## Rattus norvegicus Protein kinase AMP-activated non-catalytic subunit gamma 2 (Prkag2)

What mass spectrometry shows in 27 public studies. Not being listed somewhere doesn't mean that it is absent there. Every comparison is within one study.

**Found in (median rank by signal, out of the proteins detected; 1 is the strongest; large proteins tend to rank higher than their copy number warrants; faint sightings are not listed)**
• left atrium — #840 of 5600 (1 study)
• right atrium — #1000 of 5700 (1 study)
• INS-1E cells — #2200 of 10000 (1 study)
• brain — #2100 of 6100 (2 studies, 1800 to 2400)
• trigeminal ganglion — #2000 of 4800 (1 study)
• hippocampus — #2100 of 4800 (7 studies, 1200 to 3200)
• primitive heart tube — #2700 of 7100 (1 study)
• cultured neuronal cells — #2600 of 6300 (1 study)
• spermatids — #2200 of 4200 (1 study)
• heart left ventricle — #2100 of 3900 (1 study)
• INS-1 cells — #2500 of 5000 (1 study)
• PC12 cells — #2300 of 3900 (1 study)
• frontal cortex — #3100 of 6700 (1 study)
• spermatocytes — #2500 of 4300 (1 study)
• cardiomyocytes — #3000 of 5500 (1 study)
• medial amygdala — #2900 of 4500 (1 study)
• right ventricle — #3200 of 5300 (1 study)
• heart — #3000 of 4600 (5 studies, 1800 to 3800)
• cerebellum molecular layer — #3400 of 5100 (1 study)
• heart primordium — #4800 of 7200 (1 study)

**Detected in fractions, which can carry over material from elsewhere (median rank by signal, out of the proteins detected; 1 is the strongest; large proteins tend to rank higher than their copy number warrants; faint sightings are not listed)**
• INS-1E cells, cytoplasm — #1700 of 6800 (1 study)
• INS-1E cells, nucleus — #2500 of 9300 (1 study)
• INS-1E cells, membranes — #2500 of 9300 (1 study)

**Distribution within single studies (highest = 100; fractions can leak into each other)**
• left atrium 100, right atrium 73, right ventricle 5, left ventricle 4

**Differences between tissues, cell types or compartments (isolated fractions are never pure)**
• membrane fraction vs total lysate, in Rattus norvegicus INS-1E cells: 1.6x lower (n=3)
• left atrium vs left ventricle, in heart tissue of rats: 28x higher (n=3)
• right atrium vs right ventricle, in heart tissue of rats: 11x higher (n=3)